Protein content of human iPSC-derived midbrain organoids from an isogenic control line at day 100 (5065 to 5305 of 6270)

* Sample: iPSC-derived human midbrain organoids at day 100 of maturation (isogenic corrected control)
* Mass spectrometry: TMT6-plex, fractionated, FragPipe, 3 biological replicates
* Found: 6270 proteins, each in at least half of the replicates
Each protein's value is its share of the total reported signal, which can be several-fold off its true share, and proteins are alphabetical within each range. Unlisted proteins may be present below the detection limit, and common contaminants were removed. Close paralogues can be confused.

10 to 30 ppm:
ACHE (Acetylcholinesterase); ADAMTS1 (A disintegrin and metalloproteinase with thrombospondin motifs 1); ADGRE5 (Adhesion G protein-coupled receptor E5); AIF1L (Allograft inflammatory factor 1-like); AMY2A (Pancreatic alpha-amylase); AP4M1 (AP-4 complex subunit mu-1); APTX (Aprataxin); ARHGEF10 (Rho guanine nucleotide exchange factor 10); ARIH2 (E3 ubiquitin-protein ligase ARIH2); ARL6IP4 (ADP-ribosylation factor-like protein 6-interacting protein 4); ATF6B (Cyclic AMP-dependent transcription factor ATF-6 beta); ATG101 (Autophagy-related protein 101); ATP8A2 (Phospholipid-transporting ATPase IB); BAIAP2L1 (BAR/IMD domain-containing adapter protein 2-like 1); BCR (Breakpoint cluster region protein).
BNC2 (Zinc finger protein basonuclin-2); BNIP3 (BCL2/adenovirus E1B 19 kDa protein-interacting protein 3); BRAP (BRCA1-associated protein); BST2 (Bone marrow stromal antigen 2); CAMKK1 (Calcium/calmodulin-dependent protein kinase kinase 1); CAPN7 (Calpain-7); CAPS (Calcyphosin); CBARP (Voltage-dependent calcium channel beta subunit-associated regulatory protein); CBR3 (Carbonyl reductase [NADPH] 3); CBX4 (E3 SUMO-protein ligase CBX4); CCDC9B (Coiled-coil domain-containing protein 9B); CDK1 (Cyclin-dependent kinase 1); CEP112 (Centrosomal protein of 112 kDa); CERCAM (Inactive glycosyltransferase 25 family member 3); CORO6 (Coronin-6).
CUSTOS (Protein CUSTOS); DCAF11 (DDB1- and CUL4-associated factor 11); DDX49 (Probable ATP-dependent RNA helicase DDX49); DDX51 (ATP-dependent RNA helicase DDX51); DDX55 (ATP-dependent RNA helicase DDX55); DDX56 (Probable ATP-dependent RNA helicase DDX56); DENND4C (DENN domain-containing protein 4C); DNAJA4 (DnaJ homolog subfamily A member 4); DPH6 (Diphthine--ammonia ligase); DUSP3 (Dual specificity protein phosphatase 3); DVL3 (Segment polarity protein dishevelled homolog DVL-3); ECHDC3 (Enoyl-CoA hydratase domain-containing protein 3, mitochondrial); EFR3B (Protein EFR3 homolog B); ENSA (Alpha-endosulfine); ENTPD5 (Nucleoside diphosphate phosphatase ENTPD5).
FBXL18 (F-box/LRR-repeat protein 18); FBXW9 (F-box/WD repeat-containing protein 9); FGFR1 (Fibroblast growth factor receptor 1); FTSJ3 (pre-rRNA 2'-O-ribose RNA methyltransferase FTSJ3); GALNT11 (Polypeptide N-acetylgalactosaminyltransferase 11); GRAMD1A (Protein Aster-A); GSPT2 (Eukaryotic peptide chain release factor GTP-binding subunit ERF3B); GTF2H2 (General transcription factor IIH subunit 2); GTPBP3 (5-taurinomethyluridine-[tRNA] synthase subunit GTPB3, mitochondrial); GUCY1B1 (Guanylate cyclase soluble subunit beta-1); HCCS (Holocytochrome c-type synthase); HDAC3 (Histone deacetylase 3); HEATR6 (HEAT repeat-containing protein 6); HIRIP3 (HIRA-interacting protein 3); IGF2 (Insulin-like growth factor 2).
INTS14 (Integrator complex subunit 14); ITM2C (Integral membrane protein 2C); KIRREL1 (Kin of IRRE-like protein 1); LRRN1 (Leucine-rich repeat neuronal protein 1); MAGI1 (Membrane-associated guanylate kinase, WW and PDZ domain-containing protein 1); MAP3K3 (Mitogen-activated protein kinase kinase kinase 3); MAP4K3 (Mitogen-activated protein kinase kinase kinase kinase 3); MARCHF5 (E3 ubiquitin-protein ligase MARCHF5); MBD1 (Methyl-CpG-binding domain protein 1); MBOAT2 (Membrane-bound glycerophospholipid O-acyltransferase 2); MIEF1 (Mitochondrial dynamics protein MIEF1); MMP15 (Matrix metalloproteinase-15); MPDZ (Multiple PDZ domain protein); MPHOSPH8 (M-phase phosphoprotein 8); MRPL2 (Large ribosomal subunit protein uL2m).
MRPL27 (Large ribosomal subunit protein bL27m); MRPL32 (Large ribosomal subunit protein bL32m); MRPS16 (Small ribosomal subunit protein bS16m); MRPS17 (Small ribosomal subunit protein uS17m); MRPS24 (Small ribosomal subunit protein uS3m); MSH3 (DNA mismatch repair protein Msh3); MTHFR (Methylenetetrahydrofolate reductase (NADPH)); MTX2 (Metaxin-2); MYBPHL (Myosin-binding protein H-like); MYL9 (Myosin regulatory light polypeptide 9); MYO10 (Unconventional myosin-X); NAA30 (N-alpha-acetyltransferase 30); NAP1L5 (Nucleosome assembly protein 1-like 5); NDUFB4 (NADH dehydrogenase [ubiquinone] 1 beta subcomplex subunit 4); NEGR1 (Neuronal growth regulator 1).
NFKBIA (NF-kappa-B inhibitor alpha); NRF1 (Nuclear respiratory factor 1); NSD3 (Histone-lysine N-methyltransferase NSD3); NSRP1 (Nuclear speckle splicing regulatory protein 1); NUBP2 (Cytosolic Fe-S cluster assembly factor NUBP2); OSBPL3 (Oxysterol-binding protein-related protein 3); OSGEP (tRNA N6-adenosine threonylcarbamoyltransferase); OXSM (3-oxoacyl-[acyl-carrier-protein] synthase, mitochondrial); PAK4 (Serine/threonine-protein kinase PAK 4); PALD1 (Paladin); PAXIP1 (PAX-interacting protein 1); PDE10A (cAMP and cAMP-inhibited cGMP 3',5'-cyclic phosphodiesterase 10A); PDLIM1 (PDZ and LIM domain protein 1); PGLS (6-phosphogluconolactonase); PISD (Phosphatidylserine decarboxylase proenzyme, mitochondrial).
PLIN2 (Perilipin-2); PLSCR4 (Phospholipid scramblase 4); PLXND1 (Plexin-D1); POLR1A (DNA-directed RNA polymerase I subunit RPA1); POLR1B (DNA-directed RNA polymerase I subunit RPA2); POMT1 (Protein O-mannosyl-transferase 1); PPP1CC (Serine/threonine-protein phosphatase PP1-gamma catalytic subunit); PPP2R5A (Serine/threonine-protein phosphatase 2A 56 kDa regulatory subunit alpha isoform); PRRX2 (Paired mesoderm homeobox protein 2); QTRT1 (Queuine tRNA-ribosyltransferase catalytic subunit 1); RAB27A (Ras-related protein Rab-27A); RABAC1 (Prenylated Rab acceptor protein 1); RAP1GAP2 (Rap1 GTPase-activating protein 2); RCAN1 (Calcipressin-1); RCN3 (Reticulocalbin-3).
RDH10 (Retinol dehydrogenase 10); REPS2 (RalBP1-associated Eps domain-containing protein 2); RMND5A (E3 ubiquitin-protein transferase RMND5A); RSRC2 (Arginine/serine-rich coiled-coil protein 2); SCRN3 (Secernin-3); SEC11C (Signal peptidase complex catalytic subunit SEC11C); SELENOO (Protein adenylyltransferase SelO, mitochondrial); SF3B6 (Splicing factor 3B subunit 6); SFRP5 (Secreted frizzled-related protein 5); SGIP1 (SH3-containing GRB2-like protein 3-interacting protein 1); SIDT2 (SID1 transmembrane family member 2); SLC25A40 (Mitochondrial glutathione transporter SLC25A40); SLC35D1 (Nucleotide sugar transporter SLC35D1); SLC39A6 (Zinc transporter ZIP6); SNX25 (Sorting nexin-25).
SNX33 (Sorting nexin-33); SP4 (Transcription factor Sp4); SPARCL1 (SPARC-like protein 1); SRGAP1 (SLIT-ROBO Rho GTPase-activating protein 1); STING1 (Stimulator of interferon genes protein); STK32C (Serine/threonine-protein kinase 32C); STRADA (STE20-related kinase adapter protein alpha); SYN3 (Synapsin-3); SYNJ2BP (Synaptojanin-2-binding protein); TAF7 (Transcription initiation factor TFIID subunit 7); TCF20 (Transcription factor 20); TERF2 (Telomeric repeat-binding factor 2); TMEM160 (Transmembrane protein 160); TMEM26 (Transmembrane protein 26); TMPRSS5 (Transmembrane protease serine 5).
TNIK (TRAF2 and NCK-interacting protein kinase); TOMM20 (Mitochondrial import receptor subunit TOM20 homolog); TRIM16 (Tripartite motif-containing protein 16); TRIM22 (E3 ubiquitin-protein ligase TRIM22); TRIM24 (Transcription intermediary factor 1-alpha); TRIM65 (E3 ubiquitin-protein ligase TRIM65); TRIP6 (Thyroid receptor-interacting protein 6); TTBK2 (Tau-tubulin kinase 2); TTC21B (Tetratricopeptide repeat protein 21B); TUBGCP6 (Gamma-tubulin complex component 6); ULK1 (Serine/threonine-protein kinase ULK1); UNC119B (Protein unc-119 homolog B); USF2 (Upstream stimulatory factor 2); USP32 (Ubiquitin carboxyl-terminal hydrolase 32); UXT (Protein UXT).
VPS26C (Vacuolar protein sorting-associated protein 26C); WIPF1 (WAS/WASL-interacting protein family member 1); ZC3H4 (Zinc finger CCCH domain-containing protein 4); ZFYVE1 (Zinc finger FYVE domain-containing protein 1); ZHX2 (Zinc fingers and homeoboxes protein 2).

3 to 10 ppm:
ABCB10 (ATP-binding cassette sub-family B member 10, mitochondrial); ABTB3 (Ankyrin repeat- and BTB/POZ domain-containing protein 3); ANTXR2 (Anthrax toxin receptor 2); AP3S2 (AP-3 complex subunit sigma-2); ARPP21 (cAMP-regulated phosphoprotein 21); BACC1 (BPTF-associated chromatin complex component 1); BRPF1 (Peregrin); C1QTNF3 (Complement C1q tumor necrosis factor-related protein 3); CASP8 (Caspase-8); CEP250 (Centrosome-associated protein CEP250); CHST6 (Carbohydrate sulfotransferase 6); COPZ1 (Coatomer subunit zeta-1); COQ9 (Ubiquinone biosynthesis protein COQ9, mitochondrial); CTDNEP1 (CTD nuclear envelope phosphatase 1); CWC22 (Pre-mRNA-splicing factor CWC22 homolog); CXorf38 (Uncharacterized protein CXorf38); DAAM1 (Disheveled-associated activator of morphogenesis 1); ECM1 (Extracellular matrix protein 1); EMC3 (ER membrane protein complex subunit 3); ERN1 (Serine/threonine-protein kinase/endoribonuclease IRE1); FBXO17 (F-box only protein 17); GATAD2A (Transcriptional repressor p66-alpha); GPKOW (G-patch domain and KOW motifs-containing protein); GRAMD4 (GRAM domain-containing protein 4); GRPEL2 (GrpE protein homolog 2, mitochondrial); HACE1 (E3 ubiquitin-protein ligase HACE1).
HOMER2 (Homer protein homolog 2); HPS5 (BLOC-2 complex member HPS5); KALRN (Kalirin); KCMF1 (E3 ubiquitin-protein ligase KCMF1); LARP6 (La-related protein 6); LRCH1 (Leucine-rich repeat and calponin homology domain-containing protein 1); LRRN4CL (LRRN4 C-terminal-like protein); MCM3AP (Germinal-center associated nuclear protein); MGP (Matrix Gla protein); MTIF3 (Translation initiation factor IF-3, mitochondrial); MVB12A (Multivesicular body subunit 12A); NACC1 (Nucleus accumbens-associated protein 1); NCOA1 (Nuclear receptor coactivator 1); PHC3 (Polyhomeotic-like protein 3); PIGU (GPI-anchor transamidase component PIGU); PIKFYVE (1-phosphatidylinositol 3-phosphate 5-kinase); PLCG2 (1-phosphatidylinositol 4,5-bisphosphate phosphodiesterase gamma-2); PLP2 (Proteolipid protein 2); PNPO (Pyridoxine-5'-phosphate oxidase); PRMT9 (Protein arginine N-methyltransferase 9); PROSER2 (Proline and serine-rich protein 2); PSMB10 (Proteasome subunit beta type-10); RASSF5 (Ras association domain-containing protein 5); RBL2 (Retinoblastoma-like protein 2); RBMX2 (RNA-binding motif protein, X-linked 2); RFK (Riboflavin kinase).
RIF1 (Telomere-associated protein RIF1); RIN3 (Ras and Rab interactor 3); SDC4 (Syndecan-4); SERPINA3 (Alpha-1-antichymotrypsin); SLU7 (Pre-mRNA-splicing factor SLU7); SRI (Sorcin); SRP19 (Signal recognition particle 19 kDa protein); STARD13 (StAR-related lipid transfer protein 13); SYNGR3 (Synaptogyrin-3); TMEM181 (Transmembrane protein 181); TMEM186 (Transmembrane protein 186); TMEM205 (Transmembrane protein 205); TMEM231 (Transmembrane protein 231); TUT4 (Terminal uridylyltransferase 4); TYK2 (Non-receptor tyrosine-protein kinase TYK2); UBE2R2 (Ubiquitin-conjugating enzyme E2 R2); WNT2B (Protein Wnt-2b); WNT4 (Protein Wnt-4); ZNF609 (Zinc finger protein 609).